Plasma fatty acids and bile acids in children with moderate-to-severe versus mild ulcerative colitis at diagnosis

Treatment-naive children with newly diagnosed ulcerative colitis were grouped by disease activity index, and plasma from the moderate-to-severe group was compared with that from the mild group. Acidic lipids and bile acids were measured by C18 reversed-phase negative-mode mass spectrometry. Secondary bile acids such as lithocholic acid are formed only by gut bacteria from host primary bile acids.

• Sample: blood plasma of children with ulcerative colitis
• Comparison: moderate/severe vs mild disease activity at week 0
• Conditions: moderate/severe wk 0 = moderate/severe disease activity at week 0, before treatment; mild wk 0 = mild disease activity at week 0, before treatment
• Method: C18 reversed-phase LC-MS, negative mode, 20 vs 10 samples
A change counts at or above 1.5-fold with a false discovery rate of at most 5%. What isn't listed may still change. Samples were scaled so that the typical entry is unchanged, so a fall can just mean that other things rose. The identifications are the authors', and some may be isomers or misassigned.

Of 95 compounds compared, none was higher and 2 lower in “moderate/severe wk 0” than in “mild wk 0”.

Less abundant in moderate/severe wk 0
• Glycolithocholic acid: 9.5x, 9/11 agree, q=0.04
• Phytanic acid: 1.8x, 20/20 agree, q=0.04

Glycolithocholic acid, a conjugate of a bacterially produced secondary bile acid, is much lower in more severe disease, consistent with loss of bile-acid-transforming microbes in active colitis. Phytanic acid comes almost entirely from dairy and ruminant fat, so its decrease may reflect reduced food intake in sicker children.